== Sarkosyl-insoluble proteins from human Brodmann area 39 cortex in corticobasal degeneration [1-304 of 1216] ==

Post-mortem cortex from Brodmann area 39, in the parietal lobe around the angular gyrus, was taken from people who had died with corticobasal degeneration. This is a tauopathy in which tau carrying four microtubule-binding repeats aggregates in neurons and glia. The tissue was homogenized and extracted with the detergent sarkosyl, and the insoluble pellet, where filamentous tau collects, was digested and analysed by label-free mass spectrometry.

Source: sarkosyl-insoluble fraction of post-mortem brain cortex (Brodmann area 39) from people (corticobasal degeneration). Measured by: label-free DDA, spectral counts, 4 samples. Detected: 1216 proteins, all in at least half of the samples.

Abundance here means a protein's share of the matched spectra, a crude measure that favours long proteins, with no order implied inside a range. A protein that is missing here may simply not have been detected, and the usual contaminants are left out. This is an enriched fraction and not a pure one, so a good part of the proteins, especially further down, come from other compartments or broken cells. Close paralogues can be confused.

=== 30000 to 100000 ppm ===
DPYSL2 (Dihydropyrimidinase-related protein 2): annotated in: cytoplasm and cytosol; GAPDH (Glyceraldehyde-3-phosphate dehydrogenase): annotated in: cytoplasm and cytosol.

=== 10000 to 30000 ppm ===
ALDOA (Fructose-bisphosphate aldolase A): annotated in: cytoplasm and myofibril; CRMP1 (Dihydropyrimidinase-related protein 1): annotated in: cytoplasm and cytoskeleton; ENO1 (Alpha-enolase): annotated in: cytoplasm and cell membrane; GLUD1 (Glutamate dehydrogenase 1, mitochondrial): annotated in: mitochondrion and endoplasmic reticulum; PKM (Pyruvate kinase PKM): annotated in: cytoplasm and nucleus; VCAN (Versican core protein): annotated in: secreted and extracellular space.

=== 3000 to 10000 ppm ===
A2M (Alpha-2-macroglobulin): annotated in: secreted; ACO2 (Aconitate hydratase, mitochondrial): annotated in: mitochondrion; ACTB (Actin, cytoplasmic 1): annotated in: cytoplasm and cytoskeleton; AGL (Glycogen debranching enzyme): annotated in: cytoplasm; AHCY (Adenosylhomocysteinase): annotated in: cytoplasm and melanosome; ALB (Albumin): annotated in: secreted; ALDH1A1 (Aldehyde dehydrogenase 1A1): annotated in: cytoplasm and cytosol; ALDH2 (Aldehyde dehydrogenase, mitochondrial): annotated in: mitochondrion; ALDH7A1 (Alpha-aminoadipic semialdehyde dehydrogenase): annotated in: cytoplasm and cytosol; ALDH9A1 (4-trimethylaminobutyraldehyde dehydrogenase): annotated in: cytoplasm and cytosol; ALDOC (Fructose-bisphosphate aldolase C); ANXA6 (Annexin A6): annotated in: cytoplasm and melanosome; APEH (Acylamino-acid-releasing enzyme): annotated in: cytoplasm; BASP1 (Brain acid soluble protein 1): annotated in: cell membrane and cell projection; BCAN (Brevican core protein): annotated in: secreted and extracellular space; C3 (Complement C3): annotated in: secreted and cell surface; CALM1 (Calmodulin-1): annotated in: cytoplasm and cytoskeleton; CAT (Catalase): annotated in: peroxisome; CKMT1A (Creatine kinase U-type, mitochondrial): annotated in: mitochondrion; CLTC (Clathrin heavy chain 1): annotated in: cytoplasmic vesicle membrane and membrane; CNTN1 (Contactin-1): annotated in: cell membrane; DDAH1 (N(G),N(G)-dimethylarginine dimethylaminohydrolase 1); DPYSL3 (Dihydropyrimidinase-related protein 3): annotated in: cytoplasm and cell projection; DPYSL5 (Dihydropyrimidinase-related protein 5): annotated in: cytoplasm; ENO2 (Gamma-enolase): annotated in: cytoplasm and cell membrane; FGA (Fibrinogen alpha chain): annotated in: secreted.
FTH1 (Ferritin heavy chain): annotated in: cytoplasm and lysosome; FTL (Ferritin light chain): annotated in: cytoplasmic vesicle and autophagosome; GFAP (Glial fibrillary acidic protein): annotated in: cytoplasm; GLUL (Glutamine synthetase): annotated in: cytoplasm and cytosol; GNAO1 (Guanine nucleotide-binding protein G(o) subunit alpha): annotated in: cell membrane and membrane; GOT1 (Aspartate aminotransferase, cytoplasmic): annotated in: cytoplasm; GOT2 (Aspartate aminotransferase, mitochondrial): annotated in: mitochondrion and cell membrane; GPI (Glucose-6-phosphate isomerase): annotated in: cytoplasm and secreted; HAPLN1 (Hyaluronan and proteoglycan link protein 1): annotated in: secreted and extracellular space; HAPLN2 (Hyaluronan and proteoglycan link protein 2): annotated in: secreted and extracellular space; HBA1 (Hemoglobin subunit alpha); HBB (Hemoglobin subunit beta); HBD (Hemoglobin subunit delta); HP (Haptoglobin): annotated in: secreted; HSP90AA1 (Heat shock protein HSP 90-alpha): annotated in: nucleus and cytoplasm; HSPA8 (Heat shock cognate 71 kDa protein): annotated in: cytoplasm and melanosome; IGHM (Immunoglobulin heavy constant mu): annotated in: secreted and cell membrane; LAP3 (Cytosol aminopeptidase): annotated in: cytoplasm; LDHA (L-lactate dehydrogenase A chain): annotated in: cytoplasm; LDHB (L-lactate dehydrogenase B chain): annotated in: cytoplasm and mitochondrion; MAP1B (Microtubule-associated protein 1B): annotated in: cytoplasm and cytoskeleton; MAPT (Microtubule-associated protein tau): annotated in: cytoplasm and cytosol; MDH1 (Malate dehydrogenase, cytoplasmic): annotated in: cytoplasm and cytosol; MDH2 (Malate dehydrogenase, mitochondrial): annotated in: mitochondrion; MVP (Major vault protein): annotated in: cytoplasm and nucleus; NCAM1 (Neural cell adhesion molecule 1): annotated in: cell membrane and secreted.
NFASC (Neurofascin): annotated in: cell membrane and cell junction; P0DOX5 (Immunoglobulin gamma-1 heavy chain): annotated in: secreted and cell membrane; PCCA (Propionyl-CoA carboxylase alpha chain, mitochondrial): annotated in: mitochondrion; PGK1 (Phosphoglycerate kinase 1): annotated in: cytoplasm and cytosol; PRDX1 (Peroxiredoxin-1): annotated in: cytoplasm and melanosome; PSMA1 (Proteasome subunit alpha type-1): annotated in: cytoplasm and nucleus; PSMA3 (Proteasome subunit alpha type-3): annotated in: cytoplasm and nucleus; PSMA5 (Proteasome subunit alpha type-5): annotated in: cytoplasm and nucleus; PSMA6 (Proteasome subunit alpha type-6): annotated in: cytoplasm and nucleus; PSMA7 (Proteasome subunit alpha type-7): annotated in: cytoplasm and nucleus; PSMB1 (Proteasome subunit beta type-1): annotated in: cytoplasm and nucleus; PSMB3 (Proteasome subunit beta type-3): annotated in: cytoplasm and nucleus; PSMB5 (Proteasome subunit beta type-5): annotated in: cytoplasm and nucleus; PYGB (Glycogen phosphorylase, brain form); SNCA (Alpha-synuclein): annotated in: cytoplasm and membrane; SPTAN1 (Spectrin alpha chain, non-erythrocytic 1): annotated in: cytoplasm and cytoskeleton; SPTBN1 (Spectrin beta chain, non-erythrocytic 1): annotated in: cytoplasm and cytoskeleton; SYN1 (Synapsin-1): annotated in: synapse and Golgi; TKT (Transketolase); TNR (Tenascin-R): annotated in: secreted and extracellular space; TPI1 (Triosephosphate isomerase): annotated in: cytoplasm; TUBA1B (Tubulin alpha-1B chain): annotated in: cytoplasm and cytoskeleton; TUBB4B (Tubulin beta-4B chain): annotated in: cytoplasm and cytoskeleton; VCP (Transitional endoplasmic reticulum ATPase): annotated in: cytoplasm and cytosol.

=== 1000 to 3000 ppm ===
ABAT (4-aminobutyrate aminotransferase, mitochondrial): annotated in: mitochondrion; ACAA2 (3-ketoacyl-CoA thiolase, mitochondrial): annotated in: mitochondrion; ACADM (Medium-chain specific acyl-CoA dehydrogenase, mitochondrial): annotated in: mitochondrion; ACAN (Aggrecan core protein): annotated in: secreted and extracellular space; ACAT2 (Acetyl-CoA acetyltransferase, cytosolic): annotated in: cytoplasm and cytosol; ACOT7 (Cytosolic acyl coenzyme A thioester hydrolase): annotated in: cytoplasm and cytosol; ACTA2 (Actin, aortic smooth muscle): annotated in: cytoplasm and cytoskeleton; ACTN4 (Alpha-actinin-4): annotated in: nucleus and cytoplasm; ALDH1L1 (Cytosolic 10-formyltetrahydrofolate dehydrogenase): annotated in: cytoplasm and cytosol; ALDH4A1 (Delta-1-pyrroline-5-carboxylate dehydrogenase, mitochondrial): annotated in: mitochondrion; ALDH5A1 (Succinate-semialdehyde dehydrogenase, mitochondrial): annotated in: mitochondrion; ALDH6A1 (Methylmalonate-semialdehyde/malonate-semialdehyde dehydrogenase [acylating], mitochondrial): annotated in: mitochondrion; ARF1 (ADP-ribosylation factor 1): annotated in: Golgi and synapse; ATP1A1 (Sodium/potassium-transporting ATPase subunit alpha-1): annotated in: cell membrane and basolateral cell membrane; ATP1A3 (Sodium/potassium-transporting ATPase subunit alpha-3): annotated in: cell membrane; ATP6V1A (V-type proton ATPase catalytic subunit A): annotated in: cytoplasm and cytosol; ATP6V1B2 (V-type proton ATPase subunit B, brain isoform): annotated in: apical cell membrane and melanosome; BLMH (Bleomycin hydrolase): annotated in: cytoplasm and cytoplasmic granule; C4B (Complement C4-B): annotated in: secreted and synapse; CA1 (Carbonic anhydrase 1): annotated in: cytoplasm; CA2 (Carbonic anhydrase 2): annotated in: cytoplasm and cell membrane.
CACNA2D1 (Voltage-dependent calcium channel subunit alpha-2/delta-1): annotated in: membrane and cell membrane; CBR1 (Carbonyl reductase [NADPH] 1): annotated in: cytoplasm; CFL1 (Cofilin-1): annotated in: nucleus and cytoplasm; CNDP2 (Cytosolic non-specific dipeptidase): annotated in: cytoplasm; CNP (2',3'-cyclic-nucleotide 3'-phosphodiesterase): annotated in: membrane and melanosome; CNTNAP1 (Contactin-associated protein 1): annotated in: membrane and cell junction; COL6A1 (Collagen alpha-1(VI) chain): annotated in: secreted and extracellular space; COL6A3 (Collagen alpha-3(VI) chain): annotated in: secreted and extracellular space; CRYM (Ketimine reductase mu-crystallin): annotated in: cytoplasm; CS (Citrate synthase, mitochondrial): annotated in: mitochondrion; CYCS (Cytochrome c): annotated in: mitochondrion; DDB1 (DNA damage-binding protein 1): annotated in: cytoplasm and nucleus; DLAT (Dihydrolipoyllysine-residue acetyltransferase component of pyruvate dehydrogenase complex, mitochondrial): annotated in: mitochondrion; DLD (Dihydrolipoyl dehydrogenase, mitochondrial): annotated in: mitochondrion and nucleus; DNPEP (Aspartyl aminopeptidase): annotated in: cytoplasm; DPYSL4 (Dihydropyrimidinase-related protein 4): annotated in: cytoplasm; ECH1 (Delta(3,5)-Delta(2,4)-dienoyl-CoA isomerase, mitochondrial): annotated in: mitochondrion and peroxisome; ENPP6 (Glycerophosphocholine cholinephosphodiesterase ENPP6): annotated in: cell membrane; ESD (S-formylglutathione hydrolase): annotated in: cytoplasm and cytoplasmic vesicle; FCGBP (IgGFc-binding protein): annotated in: secreted; FGB (Fibrinogen beta chain): annotated in: secreted.
FGG (Fibrinogen gamma chain): annotated in: secreted; FLNA (Filamin-A): annotated in: cytoplasm and cell cortex; FN1 (Fibronectin): annotated in: secreted and extracellular space; FSCN1 (Fascin): annotated in: cytoplasm and cytosol; GAP43 (Neuromodulin): annotated in: cell membrane and cell projection; GDA (Guanine deaminase); GDI1 (Rab GDP dissociation inhibitor alpha): annotated in: cytoplasm and Golgi; GDI2 (Rab GDP dissociation inhibitor beta): annotated in: cytoplasm and membrane; GMPR2 (GMP reductase 2); GNB1 (Guanine nucleotide-binding protein G(I)/G(S)/G(T) subunit beta-1); GNPDA1 (Glucosamine-6-phosphate deaminase 1): annotated in: cytoplasm; GSN (Gelsolin): annotated in: cytoplasm and cytoskeleton; GSS (Glutathione synthetase); HK1 (Hexokinase-1): annotated in: mitochondrion and cytoplasm; HPRT1 (Hypoxanthine-guanine phosphoribosyltransferase): annotated in: cytoplasm; HSPA1A (Heat shock 70 kDa protein 1A): annotated in: cytoplasm and nucleus; HSPA2 (Heat shock-related 70 kDa protein 2): annotated in: cytoplasm and cytoskeleton; HSPA4 (Heat shock 70 kDa protein 4): annotated in: cytoplasm; HSPA5 (Endoplasmic reticulum chaperone BiP): annotated in: endoplasmic reticulum and melanosome; HSPD1 (60 kDa heat shock protein, mitochondrial): annotated in: mitochondrion; IGHA1 (Immunoglobulin heavy constant alpha 1): annotated in: secreted and cell membrane.
IGHG2 (Immunoglobulin heavy constant gamma 2): annotated in: secreted and cell membrane; IGSF8 (Immunoglobulin superfamily member 8): annotated in: cell membrane; KCNAB2 (Voltage-gated potassium channel subunit beta-2): annotated in: cytoplasm and membrane; LGALS3BP (Galectin-3-binding protein): annotated in: secreted and extracellular space; LSAMP (Limbic system-associated membrane protein): annotated in: cell membrane; MAN2C1 (Alpha-mannosidase 2C1): annotated in: cytoplasm; MAP1A (Microtubule-associated protein 1A): annotated in: cytoplasm and cytoskeleton; MAP2 (Microtubule-associated protein 2): annotated in: cytoplasm and cytoskeleton; MAP6 (Microtubule-associated protein 6): annotated in: cytoplasm and cytoskeleton; MAPK1 (Mitogen-activated protein kinase 1): annotated in: cytoplasm and cytoskeleton; MARCKS (Myristoylated alanine-rich C-kinase substrate): annotated in: cell membrane and cytoplasm; MAT2A (S-adenosylmethionine synthase isoform type-2); MBP (Myelin basic protein): annotated in: myelin membrane and nucleus; MCCC2 (Methylcrotonoyl-CoA carboxylase beta chain, mitochondrial): annotated in: mitochondrion; ME1 (NADP-dependent malic enzyme): annotated in: cytoplasm; MSN (Moesin): annotated in: cell membrane and cytoplasm; NAXD (ATP-dependent (S)-NAD(P)H-hydrate dehydratase): annotated in: mitochondrion; NCAN (Neurocan core protein): annotated in: secreted; NEFM (Neurofilament medium polypeptide): annotated in: cytoplasm and cytoskeleton; NIPSNAP3A (Protein NipSnap homolog 3A): annotated in: cytoplasm and cytosol; NME1 (Nucleoside diphosphate kinase A): annotated in: cytoplasm and nucleus.
NPEPPS (Puromycin-sensitive aminopeptidase): annotated in: cytoplasm and cytosol; NRCAM (Neuronal cell adhesion molecule): annotated in: cell membrane and cell projection; NTM (Neurotrimin): annotated in: cell membrane; OMG (Oligodendrocyte-myelin glycoprotein): annotated in: cell membrane; OXCT1 (Succinyl-CoA:3-ketoacid coenzyme A transferase 1, mitochondrial): annotated in: mitochondrion; OXR1 (Oxidation resistance protein 1): annotated in: mitochondrion; P0DOX7 (Immunoglobulin kappa light chain): annotated in: secreted and cell membrane; PACSIN1 (Protein kinase C and casein kinase substrate in neurons protein 1): annotated in: cytoplasm and cell projection; PAICS (Bifunctional phosphoribosylaminoimidazole carboxylase/phosphoribosylaminoimidazole succinocarboxamide synthetase); PARK7 (Parkinson disease protein 7): annotated in: cell membrane and cytoplasm; PCCB (Propionyl-CoA carboxylase beta chain, mitochondrial): annotated in: mitochondrion; PDHA1 (Pyruvate dehydrogenase E1 component subunit alpha, somatic form, mitochondrial): annotated in: mitochondrion; PDHB (Pyruvate dehydrogenase E1 component subunit beta, mitochondrial): annotated in: mitochondrion; PEBP1 (Phosphatidylethanolamine-binding protein 1): annotated in: cytoplasm; PFKM (ATP-dependent 6-phosphofructokinase, muscle type): annotated in: cytoplasm; PGAM1 (Phosphoglycerate mutase 1); PGM1 (Phosphoglucomutase-1): annotated in: cytoplasm; PLCB1 (1-phosphatidylinositol 4,5-bisphosphate phosphodiesterase beta-1): annotated in: nucleus and cytoplasm; PLEC (Plectin): annotated in: cytoplasm and cytoskeleton; PLIN4 (Perilipin-4): annotated in: cell membrane and cytoplasm; PLP1 (Myelin proteolipid protein): annotated in: cell membrane and myelin membrane.
PPIA (Peptidyl-prolyl cis-trans isomerase A): annotated in: cytoplasm and secreted; PPP3CA (Protein phosphatase 3 catalytic subunit alpha): annotated in: cytoplasm and cell membrane; PRDX2 (Peroxiredoxin-2): annotated in: cytoplasm; PRDX6 (Peroxiredoxin-6): annotated in: cytoplasm and lysosome; PSAT1 (Phosphoserine aminotransferase); PSMA2 (Proteasome subunit alpha type-2): annotated in: cytoplasm and nucleus; PSMA4 (Proteasome subunit alpha type-4): annotated in: cytoplasm and nucleus; PSMB2 (Proteasome subunit beta type-2): annotated in: cytoplasm and nucleus; PSMB4 (Proteasome subunit beta type-4): annotated in: cytoplasm and nucleus; PSMB6 (Proteasome subunit beta type-6): annotated in: cytoplasm and nucleus; PSMB7 (Proteasome subunit beta type-7): annotated in: cytoplasm and nucleus; PSMB8 (Proteasome subunit beta type-8): annotated in: cytoplasm and nucleus; PTGDS (Prostaglandin-H2 D-isomerase): annotated in: rough endoplasmic reticulum and nucleus; PTPRZ1 (Receptor-type tyrosine-protein phosphatase zeta): annotated in: cell membrane and secreted; PYGM (Glycogen phosphorylase, muscle form); QDPR (Dihydropteridine reductase); RAB1A (Ras-related protein Rab-1A): annotated in: Golgi and endoplasmic reticulum; RAB3A (Ras-related protein Rab-3A): annotated in: cytoplasm and cytosol; RAB7A (Ras-related protein Rab-7a): annotated in: cytoplasmic vesicle and phagosome membrane; RAC1 (Ras-related C3 botulinum toxin substrate 1): annotated in: cell membrane and melanosome; SCRN1 (Secernin-1): annotated in: cytoplasm.
SELENBP1 (Methanethiol oxidase): annotated in: nucleus and cytoplasm; SEPTIN11 (Septin-11): annotated in: cytoplasm and cytoskeleton; SEPTIN2 (Septin-2): annotated in: cytoplasm and cytoskeleton; SEPTIN7 (Septin-7): annotated in: cytoplasm and chromosome; SERPINA1 (Alpha-1-antitrypsin): annotated in: secreted and endoplasmic reticulum; SH3GL2 (Endophilin-A1): annotated in: cytoplasm and membrane; SIRPA (Tyrosine-protein phosphatase non-receptor type substrate 1): annotated in: membrane; SNCG (Gamma-synuclein): annotated in: cytoplasm and perinuclear region; SOD2 (Superoxide dismutase [Mn], mitochondrial): annotated in: mitochondrion; STIP1 (Stress-induced-phosphoprotein 1): annotated in: cytoplasm and nucleus; STMN1 (Stathmin): annotated in: cytoplasm and cytoskeleton; STXBP1 (Syntaxin-binding protein 1): annotated in: cytoplasm and cytosol; SYN2 (Synapsin-2): annotated in: synapse; SYNJ1 (Synaptojanin-1): annotated in: cytoplasm and perinuclear region; TAGLN3 (Transgelin-3); TALDO1 (Transaldolase): annotated in: nucleus and cytoplasm; TF (Serotransferrin): annotated in: secreted; THY1 (Thy-1 membrane glycoprotein): annotated in: cell membrane; TNC (Tenascin): annotated in: secreted and extracellular space; TUBB2A (Tubulin beta-2A chain): annotated in: cytoplasm and cytoskeleton; UBC (Polyubiquitin-C): annotated in: cytoplasm and nucleus.
UCHL1 (Ubiquitin carboxyl-terminal hydrolase isozyme L1): annotated in: cytoplasm and endoplasmic reticulum; VSNL1 (Visinin-like protein 1); YWHAE (14-3-3 protein epsilon): annotated in: nucleus and cytoplasm; YWHAZ (14-3-3 protein zeta/delta): annotated in: cytoplasm and melanosome.

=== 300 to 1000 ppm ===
ACAT1 (Acetyl-CoA acetyltransferase, mitochondrial): annotated in: mitochondrion; ACO1 (Cytoplasmic aconitate hydratase): annotated in: cytoplasm and cytosol; ACTN1 (Alpha-actinin-1): annotated in: cytoplasm and cytoskeleton; ADD1 (Alpha-adducin): annotated in: cytoplasm and cytoskeleton; AHNAK (Neuroblast differentiation-associated protein AHNAK): annotated in: nucleus; AKR1B1 (Aldo-keto reductase family 1 member B1): annotated in: cytoplasm; AKR7A2 (Aflatoxin B1 aldehyde reductase member 2): annotated in: mitochondrion and Golgi; ALAD (Delta-aminolevulinic acid dehydratase): annotated in: cytoplasm and cytosol; AMPH (Amphiphysin): annotated in: cytoplasmic vesicle and secretory vesicle; ANXA5 (Annexin A5); ANXA7 (Annexin A7); AP2A1 (AP-2 complex subunit alpha-1): annotated in: cell membrane and membrane; AP2B1 (AP-2 complex subunit beta): annotated in: cell membrane and membrane; APOE (Apolipoprotein E): annotated in: secreted and extracellular space; ATP1B1 (Sodium/potassium-transporting ATPase subunit beta-1): annotated in: cell membrane and apical cell membrane; ATP5F1B (ATP synthase F(1) complex subunit beta, mitochondrial): annotated in: mitochondrion; ATP6V0A1 (V-type proton ATPase 116 kDa subunit a 1): annotated in: cytoplasmic vesicle and clathrin-coated vesicle membrane; BIN1 (Myc box-dependent-interacting protein 1): annotated in: nucleus and cytoplasm; CAMK2A (Calcium/calmodulin-dependent protein kinase type II subunit alpha): annotated in: synapse and postsynaptic density; CHL1 (Neural cell adhesion molecule L1-like protein): annotated in: cell membrane and secreted; CLU (Clusterin): annotated in: secreted and cytoplasm; CNTN2 (Contactin-2): annotated in: cell membrane; COL6A2 (Collagen alpha-2(VI) chain): annotated in: secreted and extracellular space; CTSD (Cathepsin D): annotated in: lysosome and melanosome; CYFIP2 (Cytoplasmic FMR1-interacting protein 2): annotated in: cytoplasm and nucleus.
DECR1 (2,4-dienoyl-CoA reductase [(3E)-enoyl-CoA-producing], mitochondrial): annotated in: mitochondrion; ETFB (Electron transfer flavoprotein subunit beta): annotated in: mitochondrion; FH (Fumarate hydratase, mitochondrial): annotated in: mitochondrion and cytoplasm; GRHPR (Glyoxylate reductase/hydroxypyruvate reductase); GSR (Glutathione reductase, mitochondrial): annotated in: mitochondrion and cytoplasm; GSTM1 (Glutathione S-transferase Mu 1): annotated in: cytoplasm; GSTO1 (Glutathione S-transferase omega-1): annotated in: cytoplasm and cytosol; GSTP1 (Glutathione S-transferase P): annotated in: cytoplasm and mitochondrion; HSPA9 (Stress-70 protein, mitochondrial): annotated in: mitochondrion and nucleus; HSPE1 (10 kDa heat shock protein, mitochondrial): annotated in: mitochondrion; HSPH1 (Heat shock protein 105 kDa): annotated in: cytoplasm; IDH2 (Isocitrate dehydrogenase [NADP], mitochondrial): annotated in: mitochondrion; IGLC2 (Immunoglobulin lambda constant 2): annotated in: secreted and cell membrane; IVD (Isovaleryl-CoA dehydrogenase, mitochondrial): annotated in: mitochondrion; L1CAM (Neural cell adhesion molecule L1): annotated in: cell membrane and cell projection; LANCL1 (Glutathione S-transferase LANCL1): annotated in: cytoplasm and cell membrane; LRP1 (Prolow-density lipoprotein receptor-related protein 1): annotated in: cell membrane and membrane; MAP4 (Microtubule-associated protein 4): annotated in: cytoplasm and cytoskeleton; ME3 (NADP-dependent malic enzyme, mitochondrial): annotated in: mitochondrion; NEGR1 (Neuronal growth regulator 1): annotated in: cell membrane; NHERF1 (Na(+)/H(+) exchange regulatory cofactor NHE-RF1): annotated in: cytoplasm and apical cell membrane; OPCML (Opioid-binding protein/cell adhesion molecule): annotated in: cell membrane; P0DOX8 (Immunoglobulin lambda-1 light chain): annotated in: secreted and cell membrane; PADI2 (Protein-arginine deiminase type-2): annotated in: cytoplasm; PAK1 (Serine/threonine-protein kinase PAK 1): annotated in: cytoplasm and cell junction.
PCMT1 (Protein-L-isoaspartate(D-aspartate) O-methyltransferase): annotated in: cytoplasm and cytosol; PEPD (Xaa-Pro dipeptidase); PPA1 (Inorganic pyrophosphatase): annotated in: cytoplasm; PRMT5 (Protein arginine N-methyltransferase 5): annotated in: cytoplasm and nucleus; RAB11B (Ras-related protein Rab-11B): annotated in: recycling endosome membrane and cytoplasmic vesicle; RAB14 (Ras-related protein Rab-14): annotated in: recycling endosome and early endosome membrane; RAB2A (Ras-related protein Rab-2A): annotated in: endoplasmic reticulum and melanosome; RAB5C (Ras-related protein Rab-5C): annotated in: cell membrane and early endosome membrane; RHOA (Transforming protein RhoA): annotated in: cell membrane and cytoplasm; SEPTIN5 (Septin-5): annotated in: cytoplasm and cytoskeleton; SNAP91 (Clathrin coat assembly protein AP180): annotated in: cell membrane and membrane; SOD1 (Superoxide dismutase [Cu-Zn]): annotated in: cytoplasm and nucleus; SORD (Sorbitol dehydrogenase): annotated in: mitochondrion and cell projection; SYT1 (Synaptotagmin-1): annotated in: cytoplasmic vesicle and secretory vesicle membrane; TPM4 (Tropomyosin alpha-4 chain): annotated in: cytoplasm and cytoskeleton; TPPP (Tubulin polymerization-promoting protein): annotated in: Golgi and cytoplasm; TUBB3 (Tubulin beta-3 chain): annotated in: cytoplasm and cytoskeleton; UBA1 (Ubiquitin-like modifier-activating enzyme 1): annotated in: cytoplasm and mitochondrion; XPNPEP1 (Xaa-Pro aminopeptidase 1): annotated in: cytoplasm and cytosol.

The most frequently detected proteins are abundant brain enzymes and structural proteins: glycolytic enzymes (GAPDH, PKM, enolases, aldolases), the CRMP/DPYSL family, spectrins and actin. This shows that the pellet is a crude insoluble fraction that also carries over abundant cytosolic proteins, not purified filaments. Tau (MAPT) and alpha-synuclein are both detected, and hemoglobin, albumin, haptoglobin and alpha-2-macroglobulin reflect blood retained in the tissue.